## FKBP8 (Peptidyl-prolyl cis-trans isomerase FKBP8), Homo sapiens [Q14318] (entries 1 to 298 of 896)

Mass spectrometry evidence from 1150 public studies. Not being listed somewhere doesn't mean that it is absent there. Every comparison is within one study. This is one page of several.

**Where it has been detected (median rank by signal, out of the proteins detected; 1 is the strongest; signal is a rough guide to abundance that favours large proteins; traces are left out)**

* HEL cells — no. 220 of 5500 (1 study)
* OVSAHO cells — no. 340 of 5000 (1 study)
* CD4+ CAR-T cells — no. 440 of 5100 (1 study)
* PEO1 cells — no. 610 of 6300 (1 study)
* stem cell-derived cerebral organoids — no. 580 of 5600 (1 study)
* OV231 cells — no. 680 of 7200 (1 study)
* HBLAK cells — no. 420 of 2400 (1 study)
* astrocytes (Homo sapiens with Human immunodeficiency virus 1 with Severe acute respiratory syndrome coronavirus 2) — no. 690 of 5600 (1 study)
* CD8+ CAR-T cells — no. 750 of 6400 (1 study)
* Merkel cell carcinoma xenograft tumor (Homo sapiens with Mus musculus) — no. 970 of 11000 (1 study)
* CaOV3 cells — no. 670 of 5000 (1 study)
* COR-L24 cells — no. 920 of 8500 (1 study)
* CD4+ T cells — no. 880 of 7700 (3 studies, 860 to 1400)
* TIG-3 cells — no. 860 of 6700 (1 study)
* Panc 10.05 cells — no. 790 of 5500 (1 study)
* RH36 cells — no. 700 of 4300 (1 study)
* IMR-90 cells — no. 920 of 7500 (1 study)
* embryonic stem cells — no. 910 of 7100 (6 studies, 690 to 1400)
* HMC3 cells — no. 990 of 8100 (2 studies, 610 to 1400)
* N/TERT-1 keratinocytes — no. 920 of 6900 (1 study)
* iPSC-derived midbrain progenitor cells — no. 900 of 6700 (1 study)
* HSMM-C3 cells — no. 710 of 4100 (1 study)
* HMy2.C1R cells — no. 990 of 7700 (1 study)
* astrocytes (Homo sapiens with Severe acute respiratory syndrome coronavirus 2) — no. 840 of 5600 (1 study)
* proximal tubular epithelial cells — no. 900 of 6400 (1 study)
* iPSC-derived cardiac cells — no. 970 of 6800 (1 study)
* ES-2 cells — no. 820 of 4800 (1 study)
* iPS cells — no. 680 of 3400 (5 studies, 510 to 1700)
* HEK293A cells — no. 800 of 4400 (1 study)
* MD55A3 cells — no. 1100 of 7700 (1 study)
* TT cells — no. 1100 of 8100 (1 study)
* HFFF2 cells (Homo sapiens with Human betaherpesvirus 5) — no. 1000 of 6800 (1 study)
* head and neck squamous cell carcinoma tumor — no. 1200 of 9200 (1 study)
* prefrontal cortex — no. 1200 of 8500 (1 study)
* osteoblasts — no. 1100 of 7100 (1 study)
* fibroblasts (Homo sapiens with Human betaherpesvirus 5) — no. 1100 of 6900 (1 study)
* NT2-D1 cells — no. 940 of 4800 (1 study)
* U-87 MG cells — no. 1200 of 7400 (3 studies, 710 to 1700)
* OPM-2 cells — no. 1200 of 8100 (1 study)
* IGROV1 cells — no. 990 of 5200 (1 study)
* SNU-C5 cells (Homo sapiens with Escherichia coli) — no. 1300 of 9100 (1 study)
* NCI-H292 cells — no. 1100 of 6000 (1 study)
* H441 cells — no. 1200 of 7600 (3 studies, 1200 to 1700)
* iPSC-derived neurons — no. 1100 of 6800 (6 studies, 640 to 2000)
* AC16 cells (Homo sapiens with Severe acute respiratory syndrome coronavirus 2) — no. 930 of 4400 (1 study)
* U1 cells (Homo sapiens with Human immunodeficiency virus 1) — no. 1100 of 6400 (1 study)
* induced pluripotent stem cells — no. 1200 of 7000 (20 studies, middle half 930 to 1400)
* LP-1 cells — no. 1300 of 8100 (1 study)
* iPSC-derived endothelial cells — no. 1200 of 6700 (1 study)
* QBI-293 cells — no. 1200 of 7000 (1 study)
* KURAMOCHI cells — no. 1000 of 5100 (1 study)
* A375R cells — no. 1100 of 5600 (1 study)
* midbrain organoids — no. 1200 of 6300 (1 study)
* pericytes — no. 1200 of 6500 (1 study)
* induced hepatocytes — no. 1100 of 5900 (1 study)
* vertebral bone marrow — no. 410 of 760 (1 study)
* SNU-C5 cells — no. 1300 of 8000 (1 study)
* NCI-H2030 cells — no. 1200 of 6500 (2 studies, 960 to 1500)
* iPSC-derived cardiomyocyte differentiation culture — no. 990 of 4400 (1 study)
* QH cells — no. 890 of 3500 (1 study)
* NT2 cells — no. 1200 of 6100 (2 studies, 790 to 1600)
* cancer cell lines — no. 1300 of 6900 (2 studies, 500 to 2100)
* Hep3B2.1-7 cells — no. 1200 of 6600 (1 study)
* breast cell lines — no. 750 of 2300 (1 study)
* HFFF2 cells — no. 1300 of 6700 (1 study)
* LS180 cells — no. 1600 of 11000 (1 study)
* CuFi-5 cells — no. 960 of 3700 (1 study)
* RPMI-8226 cells — no. 1100 of 4900 (3 studies, 450 to 1900)
* SET-2 cells — no. 1200 of 5900 (1 study)
* iPSC-derived cardioids — no. 1100 of 4600 (1 study)
* SW1990 cells — no. 1300 of 7000 (1 study)
* HPAC cells — no. 1300 of 6100 (1 study)
* Patu-T cells — no. 840 of 2800 (1 study)
* K562 cells — no. 1300 of 6100 (21 studies, middle half 1100 to 1800)
* bone marrow reticulocytes — no. 670 of 1700 (1 study)
* BJ fibroblasts — no. 800 of 2500 (1 study)
* HEK293 Flp-In cells — no. 1500 of 8400 (1 study)
* prostate cancer organoids — no. 1400 of 7100 (1 study)
* OV81.2 cells — no. 1400 of 7200 (1 study)
* HFFF-TERT fibroblasts (Homo sapiens with Human betaherpesvirus 5) — no. 1400 of 7000 (2 studies, 910 to 1800)
* fibroblasts (Homo sapiens with human cytomegalovirus) — no. 1300 of 6600 (1 study)
* A673 cells — no. 1300 of 5900 (2 studies, 1200 to 1400)
* T-REx-293 cells — no. 1400 of 7100 (2 studies, 770 to 2000)
* OCI-AML5 cells — no. 1300 of 5900 (1 study)
* SK-MEL-28 cells — no. 1400 of 7000 (2 studies)
* neurons — no. 1300 of 5800 (1 study)
* pancreatic cancer cells — no. 1300 of 6300 (3 studies, 800 to 1800)
* NIH:OVCAR-3 cells — no. 1200 of 4900 (1 study)
* OKF6/TERT1 cells — no. 1100 of 4100 (1 study)
* pluripotent stem cells — no. 1300 of 5600 (1 study)
* MOLT-4 cells — no. 1300 of 5600 (2 studies, 1100 to 1400)
* HK-2 cells (Homo sapiens with Severe acute respiratory syndrome coronavirus 2) — no. 1100 of 4300 (1 study)
* KCNR cells — no. 1600 of 8700 (1 study)
* H1299 cells — no. 1500 of 7300 (3 studies, 1400 to 2100)
* PSN1 cells — no. 1600 of 8900 (1 study)
* DU145 cells — no. 1400 of 6200 (2 studies, 1100 to 1700)
* Ishikawa cells — no. 1300 of 5400 (2 studies, 1100 to 1500)
* SNU-387 cells — no. 1400 of 6300 (2 studies, 940 to 1800)
* HFFF-TERT fibroblasts (Homo sapiens with human cytomegalovirus) — no. 1300 of 5800 (1 study)
* AC16 cells — no. 1400 of 6500 (2 studies, 1200 to 1700)
* double-positive cells — no. 1300 of 5800 (1 study)
* A431 cells — no. 1400 of 6200 (4 studies, 1100 to 2400)
* SK-N-BE(2) cells — no. 1400 of 6600 (2 studies, 1300 to 1600)
* neural progenitor cells — no. 1400 of 6500 (4 studies, 1400 to 1600)
* MRC-5 cells — no. 1200 of 4700 (2 studies, 1100 to 1400)
* prostate cancer cells — no. 1200 of 4500 (4 studies, 800 to 2800)
* luminal progenitor cells — no. 1400 of 5800 (1 study)
* MRC-5 cells (Homo sapiens with Simian adenovirus Y25 with Severe acute respiratory syndrome coronavirus 2) — no. 1400 of 5900 (1 study)
* pericytes (Homo sapiens with Human immunodeficiency virus 1 with Severe acute respiratory syndrome coronavirus 2) — no. 1400 of 6500 (1 study)
* neural stem cells — no. 1600 of 8400 (2 studies, 1200 to 2100)
* HEK293 cells — no. 1400 of 6000 (47 studies, middle half 1000 to 1900)
* LPS141 cells — no. 1600 of 8200 (1 study)
* SNU-423 cells — no. 1500 of 6600 (1 study)
* retina — no. 1200 of 4100 (2 studies, 960 to 1300)
* dermal fibroblasts — no. 1300 of 5300 (10 studies, middle half 1300 to 1600)
* SEM cells — no. 1600 of 8100 (1 study)
* testis — no. 1100 of 3900 (2 studies, 550 to 1700)
* HFF-1 cells (Homo sapiens with Human betaherpesvirus 5) — no. 1300 of 5100 (1 study)
* U251 cells — no. 1300 of 5400 (3 studies, 1200 to 1800)
* acute myeloid leukemia cells — no. 1200 of 4300 (1 study)
* Huh7 cells — no. 1600 of 7200 (11 studies, middle half 1500 to 2100)
* A2780 cells — no. 1400 of 6100 (4 studies, 550 to 2200)
* glioblastoma cells — no. 1500 of 6400 (5 studies, 1200 to 3000)
* LX-2 cells — no. 1600 of 7300 (2 studies, 1400 to 1800)
* temporal cortex — no. 1300 of 4800 (2 studies, 1100 to 1400)
* Jurkat cells — no. 1400 of 5900 (18 studies, middle half 1200 to 1900)
* pericytes (Homo sapiens with Severe acute respiratory syndrome coronavirus 2) — no. 1500 of 6500 (1 study)
* MNT-1 cells — no. 1400 of 5800 (2 studies, 830 to 2000)
* SK-N-SH cells (Homo sapiens with Severe acute respiratory syndrome coronavirus 2) — no. 1300 of 4600 (1 study)
* EOL-1 cells — no. 1400 of 5900 (1 study)
* glioblastoma primary cells — no. 1000 of 3200 (1 study)
* HBEC3-KT cells — no. 1300 of 4600 (1 study)
* cerebral organoids — no. 1400 of 5700 (8 studies, middle half 1300 to 1600)
* gastric cancer cell lines — no. 1600 of 7500 (1 study)
* C-28/I2 cells — no. 1200 of 3800 (1 study)
* bladder cancer cell lines — no. 1300 of 4900 (1 study)
* 293T cells (Homo sapiens with Severe acute respiratory syndrome coronavirus 2) — no. 1600 of 7600 (1 study)
* AML cells — no. 1500 of 6000 (3 studies, 1200 to 2100)
* LNCaP cells — no. 1300 of 5000 (8 studies, middle half 1200 to 1900)
* astrocytes — no. 1200 of 4000 (3 studies, 950 to 2400)
* iPSC-derived cortical neurons — no. 1400 of 5500 (2 studies, 1200 to 1600)
* BT40 cells — no. 1300 of 4600 (1 study)
* iPSC-derived cardiomyocytes — no. 1300 of 4600 (6 studies, 670 to 2300)
* 293T cells — no. 1700 of 7600 (1 study)
* enteroids — no. 1500 of 6300 (1 study)
* SIG-M5 cells — no. 1500 of 5800 (1 study)
* HK-2 cells — no. 1300 of 4600 (2 studies, 1200 to 1400)
* LNCaP AI cells — no. 1600 of 6700 (1 study)
* HAP1 cells — no. 1600 of 7000 (12 studies, middle half 1400 to 2100)
* HSC-6 cells — no. 1100 of 3200 (1 study)
* intestinal epithelial cell monolayers — no. 1400 of 5500 (1 study)
* MDA-MB-468 cells — no. 1400 of 5600 (5 studies, 950 to 1800)
* MDA-MB-231-LM2 cells — no. 1400 of 5600 (1 study)
* SKOV3-IP1 cells — no. 1500 of 6300 (1 study)
* Tig120 fibroblasts — no. 1100 of 3500 (1 study)
* entorhinal cortex — no. 1400 of 4800 (1 study)
* HFFF-TERT fibroblasts — no. 1600 of 6900 (2 studies)
* KMS-34 cells — no. 1300 of 4700 (1 study)
* gingival epithelial cells — no. 660 of 1100 (1 study)
* SCC-25 cells — no. 1100 of 3300 (1 study)
* THP-1 cells (Homo sapiens with Semliki Forest virus) — no. 1400 of 4900 (1 study)
* NB1 cells — no. 1800 of 8300 (2 studies, 1600 to 2000)
* NCI-H1975 cells — no. 1500 of 5500 (2 studies, 1400 to 1600)
* ML-2 cells — no. 1500 of 5800 (1 study)
* osteosarcoma cells — no. 1700 of 7100 (1 study)
* endothelial colony forming cells — no. 1800 of 8300 (1 study)
* dentate gyrus — no. 1400 of 4900 (1 study)
* iPSC-derived astrocytes — no. 1700 of 6800 (4 studies, 1000 to 3400)
* mobilized peripheral blood CD34+ cells — no. 1800 of 8300 (1 study)
* HaCaT cells (Homo sapiens with Human alphaherpesvirus 1) — no. 1500 of 5800 (1 study)
* induced neurons — no. 1500 of 5900 (5 studies, 1500 to 1900)
* NCI-H660 cells — no. 2000 of 9500 (1 study)
* meibomian gland carcinoma cells — no. 1200 of 3800 (1 study)
* cardiac microtissue — no. 1200 of 3300 (1 study)
* SK-MEL-147 cells — no. 1800 of 8000 (1 study)
* Ewing sarcoma xenograft tumors (Homo sapiens with Mus musculus) — no. 1500 of 5600 (1 study)
* D283 Med cells — no. 2000 of 9600 (1 study)
* pancreatic neuroendocrine neoplasm — no. 1700 of 7000 (1 study)
* iPSC-derived myoblasts — no. 1500 of 5700 (1 study)
* keratinocytes — no. 1300 of 4100 (6 studies, 870 to 1700)
* aortic smooth muscle cells — no. 1500 of 5300 (1 study)
* H460 cells — no. 1400 of 4800 (2 studies, 920 to 1900)
* CD34+ hematopoietic stem/progenitor cells — no. 1700 of 7000 (1 study)
* perirhinal cortex — no. 1400 of 4900 (1 study)
* LOUCY cells — no. 1200 of 3600 (1 study)
* placenta barrier model — no. 1700 of 7000 (1 study)
* fibroblasts — no. 1600 of 5700 (6 studies, 1200 to 1900)
* MO3.13 cells — no. 860 of 1700 (3 studies, 780 to 1500)
* monocyte-derived macrophages — no. 1500 of 5000 (8 studies, middle half 1100 to 1700)
* liver metastasis — no. 1800 of 7000 (1 study)
* HL-60 cells — no. 1500 of 5400 (5 studies, 820 to 3600)
* neuroepithelial stem cells — no. 1200 of 3200 (1 study)
* UT-7 cells — no. 1600 of 5900 (1 study)
* peripheral blood AML blasts — no. 1600 of 5500 (1 study)
* tumor — no. 1700 of 6200 (1 study)
* SU.86.86 cells — no. 1900 of 7900 (1 study)
* BT-20 cells — no. 1600 of 6000 (2 studies, 1100 to 2200)
* ChiPS4 cells — no. 1300 of 3900 (1 study)
* HFFF-TERT fibroblasts (Homo sapiens with Vaccinia virus) — no. 1800 of 6900 (2 studies, 1700 to 1900)
* brain endothelial cells — no. 2000 of 8500 (1 study)
* BJ-5ta cells — no. 1700 of 6400 (1 study)
* peripheral blood mononuclear cells — no. 1700 of 6100 (4 studies, 1100 to 2200)
* Huh7 cells (Homo sapiens with Dengue virus) — no. 920 of 1800 (1 study)
* giant cell tumor of bone cells — no. 1800 of 7000 (1 study)
* BT-549 cells — no. 1800 of 7000 (3 studies, 1500 to 1800)
* MAST109 cells — no. 2000 of 8700 (1 study)
* iPSC-derived neural cells — no. 2000 of 8300 (1 study)
* HUVEC — no. 1700 of 6000 (7 studies, 840 to 2700)
* iPSC-derived dopaminergic neurons — no. 2000 of 8800 (1 study)
* Ewing sarcoma cells — no. 1900 of 7300 (1 study)
* HEL92.1.7 cells — no. 1700 of 5800 (1 study)
* bile duct — no. 1500 of 4600 (1 study)
* EGI-1 cells — no. 1700 of 5800 (1 study)
* valve interstitial cells — no. 1900 of 7600 (1 study)
* Mono-Mac-6 cells — no. 1700 of 6000 (1 study)
* heart left ventricle — no. 1800 of 6800 (2 studies, 1700 to 1900)
* OVCAR-3 cells — no. 2000 of 8700 (2 studies, 1300 to 2700)
* fibroblasts (Homo sapiens with Murine respirovirus) — no. 1900 of 7300 (1 study)
* OCI-AML3 cells — no. 1600 of 5100 (2 studies, 1400 to 1800)
* SW620 cells — no. 1800 of 6700 (4 studies, 1300 to 4500)
* T cells — no. 1400 of 3900 (6 studies, 1000 to 1700)
* granulosa cells — no. 1400 of 4000 (4 studies, 1100 to 1400)
* leukemic stem/progenitor cells — no. 1900 of 7800 (1 study)
* SH-SY5Y cells — no. 1900 of 7300 (14 studies, middle half 1100 to 2000)
* iPSC-derived midbrain dopaminergic neurons — no. 1800 of 6800 (2 studies, 1600 to 2000)
* MV4-11 cells — no. 1800 of 6300 (6 studies, 940 to 2200)
* mesenchymal stem cells — no. 1500 of 4800 (4 studies, 1100 to 1800)
* NUGC-4 cells — no. 1100 of 2300 (1 study)
* RD cells — no. 2000 of 7700 (2 studies, 1300 to 2600)
* skeletal muscle myotubes — no. 1300 of 3400 (2 studies, 1100 to 1500)
* retinal pigment epithelium — no. 1900 of 7100 (1 study)
* Flp-In 293 cells — no. 1900 of 7700 (1 study)
* MDA-MB-231 cells — no. 1500 of 4700 (32 studies, middle half 1200 to 2000)
* trophectoderm-like cells — no. 2100 of 8600 (1 study)
* CA1 region of hippocampus — no. 1600 of 5300 (1 study)
* NBL-S cells — no. 1400 of 3900 (1 study)
* liver endothelial cells — no. 2100 of 8400 (1 study)
* MEG-01 cells — no. 1900 of 7300 (2 studies, 1200 to 2600)
* MM6 cells — no. 1700 of 5900 (1 study)
* blood outgrowth endothelial cells — no. 2000 of 8300 (1 study)
* lung endothelial cells — no. 2100 of 8500 (1 study)
* IMR-32 cells — no. 1300 of 3200 (1 study)
* NCI-H1568 cells — no. 1900 of 7200 (1 study)
* cultured cancer cells — no. 2100 of 8300 (1 study)
* PL-21 cells — no. 1700 of 5700 (1 study)
* differentiated neural progenitor cells — no. 1700 of 5900 (1 study)
* peripheral blood leukemia cells — no. 1700 of 5600 (3 studies, 1400 to 2000)
* ERα-CALUX cells — no. 1600 of 4700 (1 study)
* LUHMES cells — no. 1600 of 4700 (2 studies, 1200 to 1900)
* kidney endothelial cells — no. 2100 of 8500 (1 study)
* telencephalic organoids — no. 1800 of 5900 (1 study)
* oral squamous cell carcinoma — no. 1500 of 4600 (1 study)
* amniotic fluid cells — no. 1200 of 2700 (1 study)
* neuroblastoma cells — no. 1400 of 3800 (1 study)
* BE(2)-C cells — no. 1700 of 5400 (2 studies, 1600 to 1800)
* OCI-AML2 cells — no. 1700 of 5200 (2 studies, 1400 to 2000)
* kidney tubulointerstitium — no. 1900 of 6800 (1 study)
* patient-derived glioblastoma cells — no. 1500 of 4100 (1 study)
* CHME3 cells — no. 1400 of 3800 (1 study)
* 451Lu cells — no. 1500 of 4000 (1 study)
* WM239A cells — no. 2000 of 7200 (1 study)
* NB4 cells — no. 1600 of 4900 (2 studies, 1500 to 1800)
* SCC13 cells — no. 1500 of 4400 (1 study)
* SK-N-BE(2)-C cells — no. 1600 of 4700 (1 study)
* interventricular septum — no. 1700 of 5400 (1 study)
* NCI-H23 cells — no. 1800 of 6100 (2 studies, 1600 to 2100)
* VM-Cub-1 cells — no. 1100 of 2400 (1 study)
* intestinal organoid monolayers (Homo sapiens with microbial community) — no. 1900 of 6300 (1 study)
* skin fibroblasts — no. 1500 of 3900 (8 studies, middle half 1300 to 1500)
* brainstem organoids — no. 1300 of 3000 (1 study)
* cardiac organoids — no. 1700 of 5200 (2 studies, 640 to 2800)
* dermal microvascular endothelial cells — no. 1900 of 6700 (2 studies, 1600 to 2300)
* PC-3 and PC-3M cells — no. 1200 of 2600 (1 study)
* neutrophils — no. 1500 of 4100 (2 studies, 940 to 2100)
* Expi293F cells — no. 1400 of 3400 (1 study)
* THP-1 cells — no. 1600 of 4800 (16 studies, middle half 1200 to 1900)
* pancreatic duct-like organoids — no. 1700 of 5200 (2 studies, 1600 to 1800)
* cardiac endothelial cells — no. 2200 of 8400 (1 study)
* 1321N1 cells — no. 2500 of 11000 (1 study)
* MIA PaCa-2 cells — no. 1700 of 5200 (9 studies, middle half 1600 to 1900)
* P12-ICHIKAWA cells — no. 1400 of 3300 (1 study)
* Huh7 cells (Homo sapiens with Severe acute respiratory syndrome coronavirus 2) — no. 1800 of 5900 (2 studies, 1600 to 2100)
* Calu-3 cells — no. 2000 of 7400 (2 studies, 1600 to 2500)
* A375 cells — no. 1800 of 6000 (13 studies, middle half 1300 to 2600)
* HEK293T cells (Homo sapiens with Severe acute respiratory syndrome coronavirus 2) — no. 1700 of 5200 (1 study)
* glioma stem cells — no. 2000 of 7000 (3 studies, 1600 to 3000)
* SUIT-2.028 cells — no. 1000 of 1700 (1 study)
* nasal epithelium ALI culture — no. 1600 of 4300 (1 study)
* myocardium — no. 1900 of 6000 (1 study)
* bone marrow stromal stem cells — no. 1500 of 3700 (1 study)
* H4 neuroglioma cells — no. 1400 of 3500 (1 study)
* MFM223 and MDA-MB-231 cells — no. 2000 of 6900 (1 study)
* DKFZ-BT66 cells — no. 1800 of 5700 (1 study)
* hippocampus — no. 1600 of 4200 (3 studies, 1500 to 1800)
* Huh7 cells (Homo sapiens with Poliovirus) — no. 1000 of 1800 (1 study)
* DKFZ-BT40 cells — no. 1800 of 5600 (1 study)
* MKN45 cells — no. 1200 of 2400 (1 study)
* MCF10A cells — no. 1800 of 5600 (9 studies, middle half 1500 to 2000)